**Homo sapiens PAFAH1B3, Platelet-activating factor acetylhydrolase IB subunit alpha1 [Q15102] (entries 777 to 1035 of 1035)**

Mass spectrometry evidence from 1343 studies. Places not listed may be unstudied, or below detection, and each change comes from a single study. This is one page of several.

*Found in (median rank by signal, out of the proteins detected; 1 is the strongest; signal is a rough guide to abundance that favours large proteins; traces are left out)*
urothelial cells: rank 4100 of 7500 (1 study)
liver spheroids: rank 3700 of 5900 (1 study)
K029A cells: rank 3900 of 6600 (1 study)
renal proximal tubular epithelial cells: rank 4200 of 7500 (1 study)
renal proximal tubular epithelial cells (Homo sapiens with BK polyomavirus): rank 4300 of 7500 (1 study)
N/TERT-1 keratinocytes: rank 4200 of 6900 (1 study)
cultured breast cell line: rank 4300 of 6900 (1 study)
RC-K8 cells: rank 4600 of 7800 (1 study)
myocardium: rank 4100 of 6000 (1 study)
proximal tubular epithelial cells: rank 4300 of 6400 (1 study)
fibroblasts (Homo sapiens with Human betaherpesvirus 5): rank 4500 of 6900 (1 study)

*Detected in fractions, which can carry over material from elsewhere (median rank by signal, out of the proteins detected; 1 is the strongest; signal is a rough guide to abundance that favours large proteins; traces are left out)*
iPSC-derived motor neurons, synaptosomes: rank 70 of 3300 (1 study)
fetal cortex cerebroids, cellular CHAPS-soluble fraction: rank 77 of 2700 (1 study)
HEK293F cells, cytoplasm: rank 220 of 5700 (1 study)
fetal cortex cerebroids, soluble ECM fraction: rank 150 of 2800 (1 study)
IMR-90 cells, soluble fraction: rank 250 of 7100 (1 study)
fetal cortex cerebroids, insoluble extracellular matrix fraction: rank 180 of 2500 (1 study)
apoptotic bodies, extracellular vesicles: rank 190 of 2200 (1 study)
16HBE14o- cells, extracellular vesicles: rank 120 of 830 (1 study)
iPSC-derived cortical neurons, insoluble fraction: rank 260 of 3200 (1 study)
HEK293 cells, cytosol: rank 340 of 3500 (1 study)
MDA-MB-231 cells, cytosol: rank 380 of 4200 (1 study)
trophectoderm stem cells, extracellular vesicles: rank 280 of 2300 (1 study)
C-33 A cells, cytoplasm: rank 330 of 2300 (1 study)
Caco-2 cells, culture medium: rank 320 of 2100 (2 studies, 120 to 510)
MCF7 cells, extracellular vesicles: rank 360 of 2600 (1 study)
MCF7 cells, nucleus: rank 220 of 980 (1 study)
Jurkat cells, extracellular vesicles: rank 480 of 4600 (1 study)
MDA-MB-231 cells, sheddome supernatant: rank 320 of 2100 (1 study)
U937 cells, culture medium: rank 330 of 2100 (1 study)
A549 cells, late endosomes (Homo sapiens with Influenza A virus): rank 610 of 7200 (1 study)
HT-29 cells, culture medium: rank 350 of 2200 (1 study)
neuroblastoma xenograft, plasma membrane: rank 500 of 4300 (1 study)
MCF7 cells, membrane and organelle fraction: rank 340 of 1800 (1 study)
HT-29 cells, extracellular vesicles: rank 390 of 2300 (1 study)
NGP cells, plasma membrane: rank 620 of 5500 (1 study)
HUVEC, culture medium: rank 470 of 3100 (1 study)
brain microvascular endothelial cells, culture medium: rank 350 of 1700 (1 study)
MDS-L cells, nucleus: rank 430 of 2400 (1 study)
MIA PaCa-2 cells, soluble fraction: rank 390 of 2000 (1 study)
LoVo cells, culture medium: rank 410 of 2100 (1 study)
NBL-S cells, plasma membrane: rank 620 of 4800 (1 study)
COLO 205 cells, culture medium: rank 430 of 2200 (1 study)
BxPC-3 cells, culture medium: rank 480 of 2600 (1 study)
HEK293 cells, soluble fraction: rank 640 of 4300 (1 study)
HCT116 cells, culture medium: rank 480 of 2400 (2 studies, 360 to 600)
seminal plasma, extracellular vesicles: rank 480 of 2200 (1 study)
AGS cells, extracellular vesicles (Homo sapiens with Helicobacter pylori): rank 440 of 1600 (1 study)
HEK293F cells, cytosol: rank 590 of 2900 (1 study)
A549 cells, early endosomes (Homo sapiens with Influenza A virus): rank 960 of 7400 (1 study)
HCT116 cells, cytoplasm: rank 610 of 3000 (2 studies, 420 to 800)
breast cancer cell lines, culture medium: rank 430 of 1500 (1 study)
MDA-MB-231 cells, extracellular vesicles: rank 510 of 2100 (1 study)
kidney organoids, cellular fraction: rank 720 of 4100 (1 study)
LNCaP cells, extracellular vesicles: rank 700 of 3800 (1 study)
iPSC-derived astrocytes, extracellular vesicles: rank 690 of 3600 (1 study)
16HBE14o- cells, microvesicles: rank 710 of 3800 (1 study)
KE-37 cells, centrosomes: rank 640 of 3000 (1 study)
SW480 cells, culture medium: rank 730 of 3700 (2 studies, 390 to 1100)
MDA-MB-468 cells, culture medium: rank 600 of 2400 (1 study)
HCT116 cells, extracellular vesicles: rank 540 of 1800 (1 study)
LoVo cells, extracellular vesicles: rank 560 of 2000 (1 study)
K562 cells, lysosomal insoluble fraction: rank 800 of 3600 (1 study)
LS1034 cells, culture medium: rank 1000 of 5700 (1 study)
iPSC-derived astrocytes, extracellular vesicles (Homo sapiens with JC polyomavirus): rank 840 of 3600 (1 study)
foreskin fibroblasts, cytoplasm: rank 1100 of 5900 (1 study)
MIA PaCa-2 cells, culture medium: rank 710 of 2600 (2 studies, 660 to 770)
MDA-MB-231 cells, culture medium: rank 690 of 2300 (2 studies, 580 to 790)
iPSC-derived astrocytes, culture medium: rank 800 of 3100 (1 study)
NCI-H358 cells in decellularized lung scaffold, extracellular matrix extract (Homo sapiens with Rattus norvegicus): rank 790 of 3000 (1 study)
retina, RIPA buffer extract: rank 1000 of 4600 (1 study)
vascular smooth muscle cells, extracellular vesicles: rank 950 of 3900 (1 study)
engineered vascular tissue, ECM-enriched extract (guanidine): rank 1400 of 7800 (1 study)
kidney organoids, extracellular matrix: rank 930 of 3500 (1 study)
HCT116 cells, membranes: rank 970 of 3800 (1 study)
PANC-1 cells, culture medium: rank 850 of 2800 (1 study)
engineered vascular tissue, soluble extract: rank 1400 of 8100 (1 study)
BLaER1 cells, chromatin: rank 1100 of 4800 (1 study)
hippocampus, RIPA buffer extract: rank 1100 of 4200 (1 study)
16HBE14o- cells, microvesicles (Homo sapiens with Mycobacteroides abscessus): rank 1100 of 4500 (1 study)
pancreatic cancer cell lines, culture medium: rank 1100 of 4100 (1 study)
naive pluripotent stem cells, chromatin: rank 1400 of 5600 (1 study)
NB-EBC1 cells, plasma membrane: rank 1300 of 5000 (1 study)
MDA-MB-231 cells, membranes: rank 1200 of 4300 (1 study)
angular gyrus, sarkosyl-insoluble fraction: rank 1600 of 7500 (1 study)
K562 cells, NP-40-soluble fraction: rank 1400 of 5400 (1 study)
SK-N-BE(2)-C cells, plasma membrane: rank 1500 of 4900 (1 study)
cerebral cortex, synaptoneurosomes: rank 1600 of 5400 (1 study)

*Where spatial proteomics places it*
cytosol: U2OS cells, Flp-In 293 cells, HEK293 cells, SGBS preadipocytes, THP-1 cells, iNeurons, iPSC-CMs, CFBE41o- cells, A549 cells

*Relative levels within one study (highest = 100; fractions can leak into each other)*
haematopoietic and lymphoid cancer cell lines 100, prostate cancer cell lines 76, breast cancer cell lines 74, autonomic ganglia cancer cell lines 69, down to upper aerodigestive tract cancer cell lines 29
SUM185PE cells 100, MDA-MB-453 cells 97, MDA-MB-468 cells 80, HCC1937 cells 74, down to MDA-MB-231 cells 55
cortical neurons 100, neural progenitor cells 23, induced pluripotent stem cells 9
HT-29 cells 100, induced pluripotent stem cells 71, RKO cells 52
Caki-2 cells 100, ECRF24 cells 67, A-498 cells 48, Caki-1 cells 41, down to ACHN cells 34
HL-60 cells 100, U-937 cells 92, HEL92.1.7 cells 83, PLB-985 cells 81, down to OCI-AML3 cells 25
MDA-MB-453 cells extracellular vesicles 100, ZR-75 cells extracellular vesicles 27, MDA-MB-231 cells extracellular vesicles 24, MCF7 cells extracellular vesicles 14
TT cells 100, COR-L24 cells 74, SU.86.86 cells 7, KYSE-270 cells 6
striatum 100, lateral ganglionic eminence 91, subplate 83, cerebral cortex 73, down to spinal cord 39
induced pluripotent stem cells 100, iPSC-derived endothelial cells 68, HUVEC 36
Jurkat cells 100, SK-N-AS cells 60, HEK293T cells 37, CAL-33 cells 31
HLE cells 100, HLF cells 93, Huh7 cells 90, PLC/PRF/5 cells 86, down to HuH-6 cells 40
NCI-H2030 cells 100, Jurkat cells 93, K562 cells 89, MCF7 cells 80, down to NCI-H1975 cells 36
HPAC cells 100, SW1990 cells 89, AsPC-1 cells 68, MIA PaCa-2 cells 68, down to Panc 10.05 cells 47
HLE cells 100, HLF cells 93, Huh7 cells 90, PLC/PRF/5 cells 86, down to Huh-6 cells 40
GIN31 cells membranes 100, GIN28 cells membranes 61, GIN8 cells membranes 61, astrocytes membranes 44
PANC-1 cells 100, PANC-1 and stellate cell co-culture 80
PANC-1 cells 100, PANC-1 and stellate cell co-culture 93
CaOV3 cells 100, IGROV1 cells 100, A2780 cells 99, KURAMOCHI cells 75, down to ES-2 cells 24
fractions of neural stem cells: cytosol 100, whole 94, nucleus 21
BT-549 cells 100, MDA-MB-231 cells 99, MCF10A cells 37
fractions of HEK293T cells: microsomes 100, whole 94, REEP5-positive ER membrane vesicles 42
fractions of MDA-MB-231 cells: blebbisomes 100, motile vesicles 86, large extracellular vesicles 43, small extracellular vesicles 42

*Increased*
human 22Rv1 prostate cancer cells | PeS-9 (4 µM, 48 h) vs DMSO vehicle | 1.7× (n=3)
human 22Rv1 prostate cancer cells vs human RWPE-1 benign prostate epithelial cells | 22Rv1 prostate cancer cells vs benign RWPE-1 cells, both in MEM | 2.6× (n=3)
adrenal gland tissue from children | adrenocortical tumour vs normal adrenal tissue | 1.6× (n=32)
primary human brain astrocytes cultured from healthy cortical tissue | SARS-CoV-2 infection vs mock | 1.7× (n=3)
primary human brain astrocytes cultured from healthy cortical tissue | HIV-1 and SARS-CoV-2 co-infection vs mock | 1.5× (n=3)
large extracellular vesicles isolated from blood plasma of healthy adults | 7 days storage vs immediate processing, citrate tube | quantified only in Citrate 7 d (n=3)
surgically resected breast tissue from patients with triple-negative breast cancer | triple-negative breast tumor vs matched adjacent non-tumor tissue | 1.8× (n=9)
human BT-549 breast cancer cells vs human MCF-10A breast epithelial cells | BT-549 triple-negative breast cancer cells vs non-tumorigenic MCF-10A cells | 2.8× (n=9)
human Calu-3 cells | SARS-CoV-2 infection (24 h) vs mock | 1.9× (n=3)
brain microvessels isolated from post-mortem human cortex | development group (neonates and infants) vs children and adults | 6× (n=10)
human cerebral organoids derived from stem cells | day 43 vs day 0 of differentiation | 1.8× (n=4)
human cerebral organoids derived from stem cells | day 70 vs day 0 of differentiation | 2.4× (n=4)
human cerebral organoids derived from stem cells | day 120 vs day 0 of differentiation | 2.5× (n=4)
colon tissue of patients with metastatic colorectal cancer | primary colorectal carcinoma vs normal adjacent mucosa | 2× (n=4)
colorectal adenocarcinoma tissue of colorectal cancer patients vs colonic mucosa of colorectal cancer patients | colorectal adenocarcinoma vs matched benign colonic mucosa | 1.9× (n=15)
cortical neurons differentiated from human induced pluripotent stem cells vs neural progenitor cells differentiated from human induced pluripotent stem cells | neurons vs neural progenitor cells | 3.9× (n=6)
10-week cortical organoids differentiated from human induced pluripotent stem cells vs human induced pluripotent stem cells (UCLiOO017-A-1 line) | cortical organoids (IDMA medium) vs undifferentiated iPSCs | 9.1× (n=3)
10-week cortical organoids differentiated from human induced pluripotent stem cells vs human induced pluripotent stem cells (UCLiOO017-A-1 line) | cortical organoids (BrainPhys medium) vs undifferentiated iPSCs | 4.1× (n=3)
human neural stem cells differentiated in culture for 14 days vs human neural stem cells in culture | 14 days of differentiation (PBS) vs undifferentiated | 1.8× (n=3)
embryoid bodies differentiated from human hi12 iPSCs vs human hi12 induced pluripotent stem cells | embryoid bodies vs iPSCs | 1.4× (n=3)
laser-microdissected epithelial cells from human fallopian tube lesions and high-grade serous carcinoma | STIL vs FOXJ1-negative epithelium | 1.6× (n=8)
laser-microdissected epithelial cells from human fallopian tube lesions and high-grade serous carcinoma | invasive carcinoma vs FOXJ1-negative epithelium | 2.4× (n=6)
crude chromatin fraction of human HEK293 cells | heat shock vs control | 8.2× (n=3)
crude chromatin fraction of human HEK293 cells | heat shock followed by recovery vs control | 4.2× (n=3)
human HEK293 cells | MRPS31 knockout vs wild type | 1.9× (n=4)
mitochondria isolated from human HEK293 cells | GTPBP8 knockout vs wild type | 1.6× (n=3)
hepatic progenitor cells (day 9 of differentiation) derived from human embryonic stem cells | HNF4A DNA-binding domain deletion vs wild type, at day 9 | 2× (n=4)
immature hepatocytes (day 16 of differentiation) derived from human embryonic stem cells | HNF4A DNA-binding domain deletion vs wild type, at day 16 | 2.1× (n=4)
human hiPSC-derived Ngn2-induced neurons vs human hiPSCs | Ngn2-induced neurons (18 days) vs hiPSCs | 7.2× (n=2)
H9 human embryonic stem cells differentiating into induced neurons by NGN2 induction | day 8 vs day 0 of neuronal differentiation | 1.3× (n=2)
H9 human embryonic stem cells differentiating into induced neurons by NGN2 induction | day 10 vs day 0 of neuronal differentiation | 1.4× (n=2)
H9 human embryonic stem cells differentiating into induced neurons by NGN2 induction | day 12 vs day 0 of neuronal differentiation | 1.4× (n=2)
human iPSC-derived NGN2-induced glial-free excitatory neurons (igNeurons) differentiated from iPSCs | 9 days of differentiation vs undifferentiated iPSCs | 4.7× (n=3)
human iPSC-derived NGN2-induced glial-free excitatory neurons (igNeurons) differentiated from iPSCs | day 40 neurons vs undifferentiated iPSCs | 4.9× (n=3)
human iPSC-derived cells carrying doxycycline-inducible NGN2, cultured feeder-free | day 7 of neuronal induction vs undifferentiated iPSCs | 4.3× (n=3)
human iPSC-derived cells carrying doxycycline-inducible NGN2, cultured feeder-free | day 14 of neuronal induction vs undifferentiated iPSCs | 5.8× (n=3)
human induced pluripotent stem cells 201B7 vs human dermal fibroblasts HDF1388 in culture | iPSC 201B7 vs parental dermal fibroblasts | 5× (n=3)
human KOLF2.1J iPSCs differentiated into neurons in culture | day 7 of neuronal differentiation vs undifferentiated iPSCs | 2.7× (n=5)
human KOLF2.1J iPSCs differentiated into neurons in culture | day 10 of neuronal differentiation vs undifferentiated iPSCs | 8.1× (n=5)
human KOLF2.1J iPSCs differentiated into neurons in culture | day 14 of neuronal differentiation vs undifferentiated iPSCs | 14× (n=5)
human KOLF2.1J iPSCs differentiated into neurons in culture | day 21 of neuronal differentiation vs undifferentiated iPSCs | 10× (n=5)
human KOLF2.1J iPSCs differentiated into neurons in culture | day 28 of neuronal differentiation vs undifferentiated iPSCs | 14× (n=5)
lysosomes isolated by Lyso-IP from human K562 CRISPRi cells (total lysosomal extract) | ATP6V1E1 knockdown vs non-targeting control | 1.4× (n=3)
kidney organoids differentiated from human induced pluripotent stem cells | day 34 vs day 22 of differentiation | 1.5× (n=3)
liver tissue from patients with hepatocellular carcinoma | hepatocellular carcinoma tumor vs adjacent non-tumor tissue | 2.1× (n=124)
formalin-fixed paraffin-embedded liver tissue from patients with hepatocellular carcinoma | lymphocyte-rich hepatocellular carcinoma vs adjacent normal tissue | 1.6× (n=13)
human LUHMES cells differentiated towards neurons in culture | day 15 of differentiation vs day 0, wild type | 3.7× (n=3)
surgically resected lung tissue from lung adenocarcinoma patients | lung adenocarcinoma vs matched adjacent normal lung | 3.1× (n=22)
early-stage non-small cell lung cancer tumours | large cell neuroendocrine carcinoma vs adenocarcinoma | 1.3× (n=10)
human MDA-MB-231 breast cancer cells vs human MCF-10A breast epithelial cells | MDA-MB-231 triple-negative breast cancer cells vs non-tumorigenic MCF-10A cells | 2.7× (n=9)
human iPSC-derived patterned motor neurons | differentiation time point 10 vs time point 1 | 3.3× (n=2)
neural progenitor cells differentiated from human induced pluripotent stem cells vs human induced pluripotent stem cells | neural progenitor cells vs pluripotent stem cells | 2.4× (n=6)
3D neural stem cell spheroids derived from human SBAD2 iPSCs by neural induction vs human SBAD2 induced pluripotent stem cells | day 21 neural stem cells vs day 0 iPSCs | 3× (n=5)
human PANC-1 pancreatic cancer cells | RMC-7977 (168 h) vs DMSO | 1.6× (n=3)
formalin-fixed paraffin-embedded pancreas tissue from people | acinar cell carcinoma vs normal | 2.2× (n=9)
formalin-fixed paraffin-embedded pancreas tissue from people | pancreatoblastoma vs normal | 3.4× (n=9)
formalin-fixed paraffin-embedded pancreas tissue from people | pancreatic ductal adenocarcinoma vs normal | 1.7× (n=9)
human PaTu-8902 pancreatic cancer cells | 5 uM brequinar (7 days) vs DMSO | 1.3× (n=3)
prefrontal cortex grey matter (Brodmann area 9) of adult men | Parkinson's disease vs aged controls without neurological disease | 1.9× (n=14)
human ReNcell neural stem cells differentiated into neurons | day 8 vs day 0 of neuronal induction, 2D culture | 1.3× (n=2)
human ReNcell neural stem cells differentiated into neurons | day 18 vs day 0 of neuronal induction, 2D culture | 1.4× (n=2)
human RPTEC/TERT1 renal proximal tubular epithelial cells | FLCN knockout vs FLCN wild-type | 1.9× (n=3)
in vitro differentiated human SGBS adipocytes | 10 µM TBBPA vs DMSO (8 days) | 1.7× (n=4)
in vitro differentiated human SGBS adipocytes | 10 µM TCBPA vs DMSO (8 days) | 1.8× (n=4)
human SH-SY5Y neuroblastoma cells | differentiated vs undifferentiated, wild type | 1.6× (n=3)
formalin-fixed paraffin-embedded soft tissue sarcoma tumours from patients | synovial sarcoma vs undifferentiated pleomorphic sarcoma | 3.5× (n=8)
sonicate fluid from arthroplasty components removed at revision surgery from people | periprosthetic joint infection vs non-infectious arthroplasty failure | 3.2× (n=24)
human pluripotent stem cells differentiating into cerebral organoids | 8 days vs 0 min of differentiation | 1.3× (n=4)
laser-microdissected grey matter of temporal cortex from human post-mortem brain | semantic dementia vs non-demented controls | 1.6× (n=22)
post-mortem middle temporal lobe grey matter from human donors | early-onset Alzheimer's disease vs age-matched cognitively unimpaired younger controls | 1.9× (n=11)
post-mortem middle temporal lobe grey matter from human donors | late-onset Alzheimer's disease vs age-matched cognitively unimpaired older controls | 1.7× (n=31)
human U251 glioblastoma cells | 10 µM L41 (72 h) vs untreated | 1.5× (n=3)
human U251 glioblastoma cells under continuous temozolomide treatment | temozolomide for 6 days vs untreated | 1.7× (n=5)
human U251 glioblastoma cells under continuous temozolomide treatment | temozolomide for 10 days vs untreated | 1.5× (n=5)
tissue-engineered human veins | reconditioning with whole blood vs decellularized | 2.7× (n=15)

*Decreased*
extracellular vesicles isolated from human amniotic fluid | term vs second trimester gestation | 2.1× (n=6)
human ASC/TERT1 adipose-derived mesenchymal stem cells carrying an empty vector | osteogenic induction for 14 days vs growth medium (day 0), mock control cells | 2.4× (n=3)
human ASC/TERT1 adipose-derived mesenchymal stem cells carrying a control shRNA vector | osteogenic induction for 14 days vs growth medium (day 0), control shRNA cells | 1.8× (n=3)
cultured human cells | STM METTL3 inhibitor vs DMSO | 1.3× (n=4)
conditioned medium of human H1299 leader subpopulation cells vs conditioned medium of human H1299 follower subpopulation cells | leader vs follower subpopulation | 2.6× (n=4)
adipocytes differentiated in culture from stromal vascular fraction cells of human subcutaneous adipose tissue | rosiglitazone vs solvent control | 5.4× (n=7)
pan-cytokeratin-positive keratinocytes laser-microdissected from FFPE skin biopsies of people | toxic epidermal necrolysis vs healthy skin | 2.2× (n=5)
human HCT116 colorectal carcinoma cells | auranofin vs untreated control | 1.6× (n=3)
human induced pluripotent stem cells undergoing hepatogenic differentiation | day 12 of hepatogenic differentiation vs day 0 undifferentiated | 1.8× (n=4)
human induced pluripotent stem cells undergoing hepatogenic differentiation | day 12 of HC3X differentiation vs day 0 undifferentiated | 2.8× (n=4)
human induced pluripotent stem cells undergoing hepatogenic differentiation | day 20 of HC3X differentiation vs day 0 undifferentiated | 2.1× (n=4)
human HFFF-TERT fibroblasts | MG132 (from 2 h after infection) vs no MG132, in vaccinia virus infection at 12 h | 1.4× (n=3)
human hTERT RPE-1 retinal pigment epithelial cells | ionizing radiation-induced senescence vs proliferating cells | 1.6× (n=4)
NP-40-soluble fraction of human IMR90 lung fibroblasts | replicative senescent vs proliferative | 1.5× (n=4)
induced hepatocytes differentiated from human iPSCs in culture vs human induced pluripotent stem cells | induced hepatocytes vs iPSCs, both control | 1.9× (n=5)
H9 human embryonic stem cells differentiating into induced neurons by NGN2 induction | day 1 vs day 0 of neuronal differentiation | 1.4× (n=2)
human Ff-I01 iPSCs differentiated into hepatocyte-like cells in 2D culture | day 4 of differentiation vs day 0 iPSCs | 1.8× (n=2)
human Ff-I01 iPSCs differentiated into hepatocyte-like cells in 2D culture | day 7 of differentiation vs day 0 iPSCs | 3.8× (n=3)
human Ff-I01 iPSCs differentiated into hepatocyte-like cells in 2D culture | day 9 of differentiation vs day 0 iPSCs | 3.3× (n=3)
human Ff-I01 iPSCs differentiated into hepatocyte-like cells in 2D culture | day 11 of differentiation vs day 0 iPSCs | 3.9× (n=3); this study has 3 more such comparisons
human jejunal enteroids derived from adult stem cells | basal-out suspension culture vs Matrigel culture, both in differentiation medium for 6 days | 1.9× (n=4)
monocyte-derived myeloid cells from healthy human blood donors vs monocytes from healthy human blood donors | M1 macrophages vs monocytes | 2.5× (n=3)
human MCF-7 breast cancer cells FACS-sorted from 3D spheroids | co-culture with neural progenitor cells vs spheroids alone | 1.6× (n=4)
pancreatic cells differentiated in vitro from human embryonic stem cell line HUES8 | day 59 duct-like organoids vs day 13 pancreatic progenitors | 1.4× (n=3)
human PC3 prostate cancer cells vs human RWPE-1 benign prostate epithelial cells | PC3 prostate cancer cells vs benign RWPE-1 cells, both in MEM | quantified only in RWPE-1 MEM (n=3)
human RKO colon carcinoma cells | vemurafenib-resistant vs vemurafenib-sensitive parental cells | 1.5× (n=7)
human SW620 colorectal adenocarcinoma cells vs human SW480 colorectal adenocarcinoma cells | SW620 vs SW480 cells | 1.5× (n=3)
culture supernatant of human THP-1 cells | TNF plus cycloheximide (24 h) vs before treatment | 2× (n=4)
PMA-differentiated human THP-1 macrophages vs human THP-1 cells | PMA-differentiated M0 macrophages vs undifferentiated THP-1 monocytes | 2× (n=3)
human naive pluripotent stem cells differentiated in 2D culture toward trophectoderm | 2% DMSO vs N2B27 medium without DMSO | 1.6×
culture supernatant of human U937 cells | TNF plus Smac mimetic plus IDN-6556 (7 h) vs untreated | 2.1× (n=4)
culture supernatant of human U937 cells | IDN-6556 added to TNF plus Smac mimetic (7 h) | 1.9× (n=4)
human WaGa Merkel cell carcinoma cells | TA shRNA knockdown vs no knockdown, both with doxycycline for 9 days | 1.6× (n=3)

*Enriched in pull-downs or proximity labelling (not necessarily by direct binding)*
anti-FLAG pull-downs from human 293 cells transfected with FLAG-AK2 vs anti-FLAG pull-downs from human 293 cells transfected with empty vector | FLAG-AK2 pull-down vs empty vector pull-down, both SDA crosslinked in cells | 3.2× (n=3)
streptavidin pull-downs from human U87MG glioma cells | endocytosed biotinylated capture vs control capture, normoxia | 5.8× (n=3)

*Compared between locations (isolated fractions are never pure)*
Homo sapiens A549 cells | late vs early endosomes, infected without amphotericin B | 1.6× higher (n=3)
Homo sapiens | primary adipocytes vs stromal vascular fraction | 11× lower (n=7)
extracellular vesicles isolated by density gradient from postmortem brain tissue of individuals with Alzheimer's disease | density fraction 7 (mitochondria-enriched EVs) vs fraction 4 (endo-lysosomal-enriched EVs) | 1.8× lower (n=8)
archival FFPE triple-negative breast cancer tissue, laser-microdissected cellular neighborhoods | immune-enriched vs tumor-enriched cellular neighborhood | 1.9× lower (n=4)
Homo sapiens | cancer-associated fibroblasts vs cancer cell lines | 1.8× lower (n=3)
Homo sapiens CD4+ T cells | nucleus vs cytosol, resting cells | 2.8× lower (n=3)
Homo sapiens CD4+ T cells | membrane/organelle fraction vs cytosol, resting cells | 2.7× lower (n=3)
Homo sapiens | CD8+ T cells vs B cells | 2.2× lower (n=4)
cortical brain tissue of healthy adult humans | isolated cerebral vessels vs bulk cortical tissue | 7.7× lower (n=4)
FACS-sorted cells from human cerebral organoids carrying a DCX-YFP reporter | DCX-YFP high vs DCX-YFP negative cells, time point 1 | 2.1× higher (n=3)
microdissected layers of human developing neocortex | cortical plate vs ventricular zone | 2.1× higher (n=4, technical repeats)
Homo sapiens cultured cells | nucleus vs cytoplasm in mock-infected cells | 10× lower (n=4)
conditioned medium of human DiFi colorectal cancer cells | supermeres vs extracellular vesicle pellet, 2D culture | 2.9× higher (n=3)
Homo sapiens | embryonic stem cells vs foreskin fibroblasts | 1.8× higher (n=3)
Homo sapiens | foreskin fibroblasts vs HS980 embryonic stem cells | 1.3× lower (n=3)
Homo sapiens foreskin fibroblasts | nuclear vs cytoplasmic fraction, mock-infected | 18× lower (n=3)
Homo sapiens HEK293F cells | nuclear fraction vs cytoplasmic fraction | 8× lower (n=4)
Homo sapiens | HT-29 cells vs iPSCs | 1.4× higher (n=3)
Homo sapiens | Huh-7 Lunet hepatoma cells vs HEK293 cells | 1.6× higher (n=4)
Homo sapiens | HUVECs vs iPSCs | 2.8× lower (n=3)
Homo sapiens | KURAMOCHI vs NIHOVCAR3 cells | 2.4× higher (n=6)
Homo sapiens | MCF-7 vs HEK293 cells | 1.7× higher (n=3)
extracellular vesicles from human MDA-MB-231 breast cancer cells | MoVes vs small EVs | 2.1× higher (n=3)
Homo sapiens extracellular vesicles | MDA-MB-453 exosomes vs MCF7 exosomes | 7.2× higher (n=4)
human neural stem cells | nucleus vs whole cell input | 3.5× lower (n=4)
human neural stem cells | nucleus vs cytosol | 4.3× lower (n=4)
Homo sapiens | hSYN1::dTomato+ neurons vs SOX2::EGFP+ progenitors at day 40 | 1.6× higher (n=3)
Homo sapiens | hSYN1::dTomato+ neurons vs SOX2::EGFP+ progenitors at day 60 | 1.5× higher (n=3)
Homo sapiens | hSYN1::dTomato+ neurons vs SOX2::EGFP+ progenitors at day 90 | 1.6× higher (n=3)
Homo sapiens | hSYN1::dTomato+ neurons vs SOX2::EGFP+ progenitors at day 120 | 1.6× higher (n=3)
Homo sapiens | islets vs exocrine tissue, non-pregnant | 1.6× higher (n=6)
Homo sapiens | stroma vs tumor epithelium | 2.3× lower (n=15)
Homo sapiens | red blood cells vs dermal interstitial fluid | 4.5× higher (n=5)
Homo sapiens | RKO cells vs iPSCs | 1.3× lower (n=3)
formalin-fixed paraffin-embedded mid-gestation human fetal brain tissue (14-16 gestational weeks) | spinal cord vs cerebral cortex | 2× lower (n=6)

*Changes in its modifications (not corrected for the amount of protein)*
S2 phosphorylation (Q15102): human cardiac myocytes (HCM) in culture | 10% serum (10 min) vs untreated | 23× lower (n=4)
S2 phosphorylation (Q15102): human OVCAR5 ovarian cancer cells | cisplatin for 24 h vs untreated, V5-CT45 cells | quantified only in CT45 cisplatin 24h (n=4)